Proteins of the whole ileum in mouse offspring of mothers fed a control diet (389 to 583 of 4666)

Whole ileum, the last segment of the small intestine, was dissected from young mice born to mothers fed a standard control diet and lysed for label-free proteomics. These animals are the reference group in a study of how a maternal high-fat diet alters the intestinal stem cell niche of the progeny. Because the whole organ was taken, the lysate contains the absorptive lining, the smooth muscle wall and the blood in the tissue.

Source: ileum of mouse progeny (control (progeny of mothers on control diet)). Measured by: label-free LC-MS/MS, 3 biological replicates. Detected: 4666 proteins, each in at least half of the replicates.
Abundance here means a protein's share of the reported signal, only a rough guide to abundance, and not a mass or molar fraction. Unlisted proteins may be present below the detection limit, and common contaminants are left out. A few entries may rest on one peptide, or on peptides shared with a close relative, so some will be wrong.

* Nnt NAD(P) transhydrogenase, mitochondrial — 0.053%
* Capza2 F-actin-capping protein subunit alpha-2 — 0.052%
* Cmpk1 UMP-CMP kinase — 0.052%
* Bdh1 D-beta-hydroxybutyrate dehydrogenase, mitochondrial — 0.052%
* Rps15a Small ribosomal subunit protein uS8 — 0.052%
* Rps23 Small ribosomal subunit protein uS12 — 0.051%
* Rnh1 Ribonuclease inhibitor — 0.051%
* Anp32a Acidic leucine-rich nuclear phosphoprotein 32 family member A — 0.051%
* Bpnt1 3'(2'),5'-bisphosphate nucleotidase 1 — 0.051%
* Pklr Pyruvate kinase PKLR — 0.051%
* Rpl9 Large ribosomal subunit protein uL6 — 0.051%
* Rpl27 Large ribosomal subunit protein eL27 — 0.051%
* Hsd17b4 Peroxisomal multifunctional enzyme type 2 — 0.051%
* Ehd2 EH domain-containing protein 2 — 0.051%
* Ldhb L-lactate dehydrogenase B chain — 0.051%
* Rpl24 Large ribosomal subunit protein eL24 — 0.05%
* Capzb F-actin-capping protein subunit beta — 0.05%
* Rps6ka1 Ribosomal protein S6 kinase alpha-1 — 0.05%
* Samhd1 Deoxynucleoside triphosphate triphosphohydrolase SAMHD1 — 0.05%
* Psma7 Proteasome subunit alpha type-7 — 0.049%
* H1-5 Histone H1.5 — 0.049%
* Dnm2 Dynamin-2 — 0.049%
* Psma1 Proteasome subunit alpha type-1 — 0.049%
* Gsta1 Glutathione S-transferase A1 — 0.049%
* Erap1 Endoplasmic reticulum aminopeptidase 1 — 0.049%
* Septin7 Septin-7 — 0.048%
* Park7 Parkinson disease protein 7 homolog — 0.048%
* Rpl30 Large ribosomal subunit protein eL30 — 0.048%
* Ap2b1 AP-2 complex subunit beta — 0.048%
* Rps20 Small ribosomal subunit protein uS10 — 0.048%
* Aldh3a2 Aldehyde dehydrogenase family 3 member A2 — 0.048%
* Rpl14 Large ribosomal subunit protein eL14 — 0.048%
* Adh5 Alcohol dehydrogenase class-3 — 0.048%
* Hnrnpc Heterogeneous nuclear ribonucleoproteins C1/C2 — 0.048%
* Adk Adenosine kinase — 0.047%
* Ak2 Adenylate kinase 2, mitochondrial — 0.047%
* Anxa13 Annexin A13 — 0.047%
* Arf3 ADP-ribosylation factor 3 — 0.047%
* Ddx1 ATP-dependent RNA helicase DDX1 — 0.047%
* Syncrip Heterogeneous nuclear ribonucleoprotein Q — 0.045%
* Rps19 Small ribosomal subunit protein eS19 — 0.045%
* Slc3a2 Amino acid transporter heavy chain SLC3A2 — 0.045%
* Csrp1 Cysteine and glycine-rich protein 1 — 0.045%
* Akr1b1 Aldo-keto reductase family 1 member B1 — 0.045%
* Clca1 Calcium-activated chloride channel regulator 1 — 0.045%
* Gda Guanine deaminase — 0.045%
* Hnrnpl Heterogeneous nuclear ribonucleoprotein L — 0.045%
* Vdac3 Non-selective voltage-gated ion channel VDAC3 — 0.044%
* Cpt2 Carnitine O-palmitoyltransferase 2, mitochondrial — 0.044%
* Ephx2 Bifunctional epoxide hydrolase 2 — 0.044%
* Slc25a4 ADP/ATP translocase 1 — 0.044%
* Xpo1 Exportin-1 — 0.044%
* Casp1 Caspase-1 — 0.044%
* Dhx15 ATP-dependent RNA helicase DHX15 — 0.043%
* Vat1 Synaptic vesicle membrane protein VAT-1 homolog — 0.043%
* Arcn1 Coatomer subunit delta — 0.043%
* Mgst3 Glutathione S-transferase 3, mitochondrial — 0.043%
* Uggt1 UDP-glucose:glycoprotein glucosyltransferase 1 — 0.043%
* Tardbp TAR DNA-binding protein 43 — 0.043%
* Sacm1l Phosphatidylinositol-3-phosphatase SAC1 — 0.043%
* Pgm2 Phosphopentomutase — 0.043%
* Abcb1a ATP-dependent translocase ABCB1 — 0.043%
* Decr1 2,4-dienoyl-CoA reductase [(3E)-enoyl-CoA-producing], mitochondrial — 0.043%
* Serpina1c Alpha-1-antitrypsin 1-3 — 0.043%
* Qars1 Glutamine--tRNA ligase — 0.042%
* Rnpep Aminopeptidase B — 0.042%
* Gsr Glutathione reductase, mitochondrial — 0.042%
* Abcd3 ATP-binding cassette sub-family D member 3 — 0.042%
* G6pdx Glucose-6-phosphate 1-dehydrogenase X — 0.042%
* Pepd Xaa-Pro dipeptidase — 0.042%
* Tars1 Threonine--tRNA ligase 1, cytoplasmic — 0.042%
* Cse1l Exportin-2 — 0.041%
* Rps26 Small ribosomal subunit protein eS26 — 0.041%
* Ndufa10 NADH dehydrogenase [ubiquinone] 1 alpha subcomplex subunit 10, mitochondrial — 0.041%
* Suclg2 Succinate--CoA ligase [GDP-forming] subunit beta, mitochondrial — 0.041%
* Ssb Lupus La protein homolog — 0.041%
* Rab7a Ras-related protein Rab-7a — 0.041%
* Psmd13 26S proteasome non-ATPase regulatory subunit 13 — 0.041%
* Pitpna Phosphatidylinositol transfer protein alpha isoform — 0.041%
* Gart Trifunctional purine biosynthetic protein adenosine-3 — 0.04%
* B4galnt2 Beta-1,4 N-acetylgalactosaminyltransferase 2 — 0.04%
* Nme2 Nucleoside diphosphate kinase B — 0.04%
* Stt3a Dolichyl-diphosphooligosaccharide--protein glycosyltransferase subunit STT3A — 0.04%
* Got1 Aspartate aminotransferase, cytoplasmic — 0.04%
* Rps5 Small ribosomal subunit protein uS7 — 0.04%
* Hnrnpd Heterogeneous nuclear ribonucleoprotein D0 — 0.04%
* Rpl23a Large ribosomal subunit protein uL23 — 0.04%
* Myl12b Myosin regulatory light chain 12B — 0.04%
* Ube2n Ubiquitin-conjugating enzyme E2 N — 0.04%
* Ces1d Carboxylesterase 1D — 0.04%
* Psma2 Proteasome subunit alpha type-2 — 0.039%
* Kars1 Lysine--tRNA ligase — 0.039%
* Anxa11 Annexin A11 — 0.039%
* Etfdh Electron transfer flavoprotein-ubiquinone oxidoreductase, mitochondrial — 0.039%
* Aifm1 Apoptosis-inducing factor 1, mitochondrial — 0.039%
* C3 Complement C3 — 0.039%
* Cryl1 Lambda-crystallin homolog — 0.038%
* Tuba4a Tubulin alpha-4A chain — 0.038%
* Muc2 Mucin-2 — 0.038%
* Clic1 Chloride intracellular channel protein 1 — 0.038%
* Ces2a Pyrethroid hydrolase Ces2a — 0.038%
* Ndufs2 NADH dehydrogenase [ubiquinone] iron-sulfur protein 2, mitochondrial — 0.038%
* Myh14 Myosin-14 — 0.037%
* Eif3l Eukaryotic translation initiation factor 3 subunit L — 0.037%
* Sfpq Splicing factor, proline- and glutamine-rich — 0.037%
* Ehd1 EH domain-containing protein 1 — 0.037%
* Apoa1 Apolipoprotein A-I — 0.037%
* Rpl22 Large ribosomal subunit protein eL22 — 0.037%
* Eif2s3x Eukaryotic translation initiation factor 2 subunit 3, X-linked — 0.037%
* Psma4 Proteasome subunit alpha type-4 — 0.037%
* Ptgr1 Prostaglandin reductase 1 — 0.037%
* Idh3g Isocitrate dehydrogenase [NAD] subunit gamma 1, mitochondrial — 0.036%
* Npm1 Nucleophosmin — 0.036%
* Uqcrfs1 Cytochrome b-c1 complex subunit Rieske, mitochondrial — 0.036%
* Lum Lumican — 0.036%
* Rps14 Small ribosomal subunit protein uS11 — 0.036%
* Hnrnpa1 Heterogeneous nuclear ribonucleoprotein A1 — 0.036%
* Ola1 Obg-like ATPase 1 — 0.036%
* Ndufs3 NADH dehydrogenase [ubiquinone] iron-sulfur protein 3, mitochondrial — 0.036%
* Krt7 Keratin, type II cytoskeletal 7 — 0.036%
* Ipo5 Importin-5 — 0.036%
* Pdxdc1 Pyridoxal-dependent decarboxylase domain-containing protein 1 — 0.036%
* Slc27a4 Long-chain fatty acid transport protein 4 — 0.036%
* Anxa1 Annexin A1 — 0.036%
* Dpp3 Dipeptidyl peptidase 3 — 0.035%
* Sf3b1 Splicing factor 3B subunit 1 — 0.035%
* Rpl35a Large ribosomal subunit protein eL33 — 0.035%
* Rpl10 Large ribosomal subunit protein uL16 — 0.035%
* Pdhb Pyruvate dehydrogenase E1 component subunit beta, mitochondrial — 0.035%
* Pdzk1 Na(+)/H(+) exchange regulatory cofactor NHE-RF3 — 0.035%
* Ywhag 14-3-3 protein gamma — 0.035%
* Letm1 Mitochondrial proton/calcium exchanger protein — 0.035%
* Rps17 Small ribosomal subunit protein eS17 — 0.035%
* Farsb Phenylalanine--tRNA ligase beta subunit — 0.035%
* Cyp2d26 Cytochrome P450 2D26 — 0.035%
* Rpl31 Large ribosomal subunit protein eL31 — 0.035%
* Abat 4-aminobutyrate aminotransferase, mitochondrial — 0.035%
* Pdha1 Pyruvate dehydrogenase E1 component subunit alpha, somatic form, mitochondrial — 0.035%
* Txn Thioredoxin — 0.035%
* Rpl18a Large ribosomal subunit protein eL20 — 0.035%
* Esyt1 Extended synaptotagmin-1 — 0.035%
* Nans N-acetylneuraminate-9-phosphate synthase — 0.035%
* Actr1a Alpha-centractin — 0.035%
* Pycard Apoptosis-associated speck-like protein containing a CARD — 0.035%
* Dlat Dihydrolipoyllysine-residue acetyltransferase component of pyruvate dehydrogenase complex, mitochondrial — 0.035%
* Pzp Pregnancy zone protein — 0.035%
* Tspan8 Tetraspanin-8 — 0.034%
* Cdh1 Cadherin-1 — 0.034%
* Lman2 Vesicular integral-membrane protein VIP36 — 0.034%
* Acy1 Aminoacylase-1 — 0.034%
* Hnrnpul2 Heterogeneous nuclear ribonucleoprotein U-like protein 2 — 0.034%
* Prpf8 Pre-mRNA-processing-splicing factor 8 — 0.034%
* Eif3b Eukaryotic translation initiation factor 3 subunit B — 0.034%
* Rps24 Small ribosomal subunit protein eS24 — 0.034%
* Vwa5a von Willebrand factor A domain-containing protein 5A — 0.034%
* Fhl1 Four and a half LIM domains protein 1 — 0.034%
* Trap1 Heat shock protein 75 kDa, mitochondrial — 0.034%
* Wars1 Tryptophan--tRNA ligase, cytoplasmic — 0.034%
* Apob Apolipoprotein B-100 — 0.034%
* Rpl11 Large ribosomal subunit protein uL5 — 0.034%
* Ap2m1 AP-2 complex subunit mu — 0.033%
* Arhgap1 Rho GTPase-activating protein 1 — 0.033%
* Mep1b Meprin A subunit beta — 0.033%
* Hspe1 10 kDa heat shock protein, mitochondrial — 0.033%
* Psmc2 26S proteasome regulatory subunit 7 — 0.033%
* Psma3 Proteasome subunit alpha type-3 — 0.033%
* Psmd1 26S proteasome non-ATPase regulatory subunit 1 — 0.033%
* Rtcb RNA-splicing ligase RtcB homolog — 0.033%
* Plin3 Perilipin-3 — 0.033%
* Dpp4 Dipeptidyl peptidase 4 — 0.033%
* Mpp1 55 kDa erythrocyte membrane protein — 0.032%
* Lonp1 Lon protease homolog, mitochondrial — 0.032%
* Acsf2 Medium-chain acyl-CoA ligase ACSF2, mitochondrial — 0.032%
* Coro1b Coronin-1B — 0.032%
* Hsd17b12 Very-long-chain 3-oxoacyl-CoA reductase — 0.032%
* Ahcyl2 Putative adenosylhomocysteinase 3 — 0.032%
* Napa Alpha-soluble NSF attachment protein — 0.032%
* Hdhd3 Haloacid dehalogenase-like hydrolase domain-containing protein 3 — 0.032%
* Dhrs11 Dehydrogenase/reductase SDR family member 11 — 0.032%
* Dpyd Dihydropyrimidine dehydrogenase [NADP(+)] — 0.032%
* Fmo5 Flavin-containing monooxygenase 5 — 0.032%
* Prdx3 Thioredoxin-dependent peroxide reductase, mitochondrial — 0.032%
* Sult1d1 Sulfotransferase 1 family member D1 — 0.032%
* Ptbp3 Polypyrimidine tract-binding protein 3 — 0.032%
* Rad23b UV excision repair protein RAD23 homolog B — 0.032%
* Eif4a3 Eukaryotic initiation factor 4A-III — 0.032%
* Rpl27a Large ribosomal subunit protein uL15 — 0.032%
* Mybbp1a Myb-binding protein 1A — 0.032%
* Atp5mf ATP synthase F(0) complex subunit f, mitochondrial — 0.032%
* Fdps Farnesyl pyrophosphate synthase — 0.032%
* Hk1 Hexokinase-1 — 0.032%
* Psmd11 26S proteasome non-ATPase regulatory subunit 11 — 0.032%
* Psmb2 Proteasome subunit beta type-2 — 0.032%
* Apeh Acylamino-acid-releasing enzyme — 0.032%
* Cycs Cytochrome c, somatic — 0.031%